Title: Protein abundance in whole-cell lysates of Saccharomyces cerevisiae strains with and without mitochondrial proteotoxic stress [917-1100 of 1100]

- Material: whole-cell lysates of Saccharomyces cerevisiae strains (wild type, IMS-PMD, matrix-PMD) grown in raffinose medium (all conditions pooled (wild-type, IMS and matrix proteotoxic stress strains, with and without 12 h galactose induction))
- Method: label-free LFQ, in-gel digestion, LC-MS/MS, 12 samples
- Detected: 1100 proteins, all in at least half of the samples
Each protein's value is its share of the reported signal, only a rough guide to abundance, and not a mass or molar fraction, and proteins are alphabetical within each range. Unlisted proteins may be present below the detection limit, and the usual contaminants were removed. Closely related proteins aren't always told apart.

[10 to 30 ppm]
- ABP140, tRNA(Thr) (cytosine(32)-N(3))-methyltransferase
- AIM6, Altered inheritance of mitochondria protein 6
- ALT1, Alanine aminotransferase, mitochondrial
- ARC40, Actin-related protein 2/3 complex subunit 1
- ATG42, Vacuolar serine-type carboxypeptidase ATG42
- ATH1, Periplasmic acid trehalase ATH1
- CBR1, NADH-cytochrome b5 reductase 1
- CDC21, Thymidylate synthase
- CDC42, Cell division control protein 42
- CKA2, Casein kinase II subunit alpha'
- COQ5, 2-methoxy-6-polyprenyl-1,4-benzoquinol methylase, mitochondrial
- COX14, Cytochrome c oxidase assembly protein COX14
- DAP2, Dipeptidyl aminopeptidase B
- DLD1, D-lactate dehydrogenase [cytochrome] 1, mitochondrial
- DLD3, D-2-hydroxyglutarate--pyruvate transhydrogenase DLD3
- DNM1, Dynamin-related protein DNM1
- DSE4, Glucan endo-1,3-beta-D-glucosidase 1
- EMC5, ER membrane protein complex subunit 5
- ERV25, Endoplasmic reticulum vesicle protein 25
- FET3, Iron transport multicopper oxidase FET3
- GCV2, Glycine dehydrogenase (decarboxylating), mitochondrial
- GGA2, ADP-ribosylation factor-binding protein GGA2
- GIM3, Prefoldin subunit 4
- HEM3, Porphobilinogen deaminase
- HTZ1, Histone H2A.Z
- IGD1, Inhibitor of glycogen debranching 1
- KAP95, Importin subunit beta-1
- MAS2, Mitochondrial-processing peptidase subunit alpha
- MEU1, S-methyl-5'-thioadenosine phosphorylase
- MMS2, Ubiquitin-conjugating enzyme variant MMS2
- MRI1, Methylthioribose-1-phosphate isomerase
- MTD1, Methylenetetrahydrofolate dehydrogenase [NAD(+)]
- MXR1, Peptide methionine sulfoxide reductase
- MZM1, Mitochondrial zinc maintenance protein 1, mitochondrial
- OTU1, Ubiquitin thioesterase OTU1
- PAN6, Pantoate--beta-alanine ligase
- PCM1, Phosphoacetylglucosamine mutase
- PEX14, Peroxisomal membrane protein PEX14
- PFD1, Prefoldin subunit 1
- PGM1, Phosphoglucomutase 1
- PHO85, Cyclin-dependent protein kinase PHO85
- PHO86, Inorganic phosphate transporter PHO86
- PIN3, [PSI+] inducibility protein 3
- PLB2, Lysophospholipase 2
- PPH21, Serine/threonine-protein phosphatase PP2A-1 catalytic subunit
- PPZ1/PPZ2, Serine/threonine-protein phosphatase PP-Z1
- PRS5, Ribose-phosphate pyrophosphokinase 5
- PST1, Cell wall mannoprotein PST1
- RBG2, Ribosome-interacting GTPase 2
- RET2, Coatomer subunit delta
- REX2, Oligoribonuclease, mitochondrial
- RPA135, DNA-directed RNA polymerase I subunit RPA135
- RPB9, DNA-directed RNA polymerase II subunit RPB9
- RPL42B/RPL42A, Large ribosomal subunit protein eL42B
- RSM24, Small ribosomal subunit protein mS35
- RSM25, Small ribosomal subunit protein mS23
- SCW4, Probable family 17 glucosidase SCW4
- SEC18, Vesicular-fusion protein SEC18
- SEC24, Protein transport protein SEC24
- SEC26, Coatomer subunit beta
- SEC65, Signal recognition particle subunit SEC65
- SFH5, Phosphatidylinositol transfer protein SFH5
- SMI1, Cell wall assembly regulator SMI1
- SNZ3/SNZ2, Probable pyridoxal 5'-phosphate synthase subunit SNZ3
- SPF1, Endoplasmic reticulum transmembrane helix translocase
- SPT16, FACT complex subunit SPT16
- SUP35, Eukaryotic peptide chain release factor GTP-binding subunit
- TIM50, Mitochondrial import inner membrane translocase subunit TIM50
- TOA2, Transcription initiation factor IIA subunit 2
- TVP18, Golgi apparatus membrane protein TVP18
- URA7, CTP synthase 1
- VRP1, Verprolin
- YAR1, Ankyrin repeat-containing protein YAR1
- YCK2, Casein kinase I homolog 2
- YET3, Endoplasmic reticulum transmembrane protein 3
- YHR112C, Uncharacterized trans-sulfuration enzyme YHR112C
- YKL091C, CRAL-TRIO domain-containing protein YKL091C
- YML6, Large ribosomal subunit protein uL4m
- YRB2, Ran-specific GTPase-activating protein 2

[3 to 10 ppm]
- ABF1, ARS-binding factor 1
- ADI1, Acireductone dioxygenase
- ARD1, N-terminal acetyltransferase A complex catalytic subunit ARD1
- BCP1, Protein BCP1
- BUG1, Binder of USO1 and GRH1 protein 1
- CAB2, Phosphopantothenate--cysteine ligase CAB2
- CAF20, Cap-associated protein CAF20
- CBP4, Assembly factor CBP4
- CCT5, T-complex protein 1 subunit epsilon
- CCT6, T-complex protein 1 subunit zeta
- CDC28, Cyclin-dependent kinase 1
- CDS1, Phosphatidate cytidylyltransferase
- CIC1, Proteasome-interacting protein CIC1
- CIS3, Cell wall mannoprotein CIS3
- CPA2, Carbamoyl phosphate synthase arginine-specific large chain
- DBP2, ATP-dependent RNA helicase DBP2
- DID2, Vacuolar protein-sorting-associated protein 46
- DID4, DOA4-independent degradation protein 4
- DIS3, Exosome complex exonuclease DIS3
- DTD1, D-aminoacyl-tRNA deacylase
- EFM5, Protein-lysine N-methyltransferase EFM5
- END3, Actin cytoskeleton-regulatory complex protein END3
- ERG9, Squalene synthase ERG9
- FDC1, Ferulic acid decarboxylase 1
- FMP10, Uncharacterized mitochondrial membrane protein FMP10
- FMP46, Putative redox protein FMP46, mitochondrial
- GLG1, Glycogenin-1
- GLG2, Glycogenin-2
- HGH1, Protein HGH1
- HHO1, Histone H1
- HIS2, Histidinol-phosphatase
- HNT2, Bis(5'-adenosyl)-triphosphatase
- HOM3, Aspartokinase
- ISN1, IMP-specific 5'-nucleotidase 1
- LOC1, 60S ribosomal subunit assembly/export protein LOC1
- MAE1, NAD-dependent malic enzyme, mitochondrial
- MRP1, Small ribosomal subunit protein mS43
- MRPL19, Large ribosomal subunit protein uL11m
- NAT1, N-terminal acetyltransferase A complex subunit NAT1
- NIP7, 60S ribosome subunit biogenesis protein NIP7
- NNR2, ATP-dependent (S)-NAD(P)H-hydrate dehydratase
- OPI10, Protein OPI10
- OSH7, Oxysterol-binding protein homolog 7
- PIM1, Lon protease homolog, mitochondrial
- PLP2, Phosducin-like protein 2
- PMT2, Dolichyl-phosphate-mannose--protein mannosyltransferase 2
- PRO1, Glutamate 5-kinase
- PWP1, Periodic tryptophan protein 1
- RAP1, DNA-binding protein RAP1
- REB1, DNA-binding protein REB1
- RET3, Coatomer subunit zeta
- RFA2, Replication factor A protein 2
- RFC3, Replication factor C subunit 3
- RNQ1, [PIN+] prion protein RNQ1
- RNY1, Ribonuclease T2-like
- ROT2, Glucosidase 2 subunit alpha
- RPB3, DNA-directed RNA polymerase II subunit RPB3
- RPC17, DNA-directed RNA polymerase III subunit RPC9
- RRF1, Ribosome-recycling factor, mitochondrial
- RRP4, Exosome complex component RRP4
- RSC8, Chromatin structure-remodeling complex protein RSC8
- RVS167, Reduced viability upon starvation protein 167
- SDH5, Succinate dehydrogenase assembly factor 2, mitochondrial
- SDH7, Succinate dehydrogenase assembly factor 3, mitochondrial
- SDS23, Protein SDS23
- SLA1, Actin cytoskeleton-regulatory complex protein SLA1
- SNF4, 5'-AMP-activated protein kinase subunit gamma
- SRP21, Signal recognition particle subunit SRP21
- STE23, A-factor-processing enzyme
- STF2, ATPase-stabilizing factor 15 kDa protein
- STT3, Dolichyl-diphosphooligosaccharide--protein glycosyltransferase subunit STT3
- TAN1, tRNA acetyltransferase TAN1
- TCB1, Tricalbin-1
- THI80, Thiamine pyrophosphokinase
- TIF4632, Eukaryotic initiation factor 4F subunit p130
- TIM10, Mitochondrial import inner membrane translocase subunit TIM10
- TIM23, Mitochondrial import inner membrane translocase subunit TIM23
- TMA22, Translation machinery-associated protein 22
- TMT1, Trans-aconitate 3-methyltransferase
- TRM8, tRNA (guanine-N(7)-)-methyltransferase
- UFD1, Ubiquitin fusion degradation protein 1
- VAC8, Vacuolar protein 8
- VPS74, Vacuolar protein sorting-associated protein 74
- YBR137W, UPF0303 protein YBR137W
- YCR051W, Ankyrin repeat-containing protein YCR051W
- YDR415C, Probable aminopeptidase YDR415C
- YIL108W, Putative zinc metalloproteinase YIL108W
- YJL133C-A, Uncharacterized protein YJL133C-A
- YJR085C, TMEM14 protein homolog YJR085C
- YKR018C, IML2-like protein YKR018C
- YLR361C-A, Uncharacterized protein YLR361C-A
- YMR074C, Uncharacterized protein YMR074C
- YNR021W, UPF0674 endoplasmic reticulum membrane protein YNR021W
- YOR131C, Uncharacterized hydrolase YOR131C
- YPR172W, Pyridoxamine 5'-phosphate oxidase homolog
- YUH1, Ubiquitin carboxyl-terminal hydrolase YUH1

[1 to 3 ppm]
- ADD66, Proteasome assembly chaperone 2
- DOS2, Protein DOS2
- MAL12/MAL32, Alpha-glucosidase MAL12
- MHR1, Large ribosomal subunit protein mL67
- NCB2, Negative cofactor 2 complex subunit beta
- RCF2, Respiratory supercomplex factor 2, mitochondrial
- RQC2, Ribosome quality control complex subunit 2
- THI6, Thiamine biosynthetic bifunctional enzyme
- WWM1, WW domain-containing protein WWM1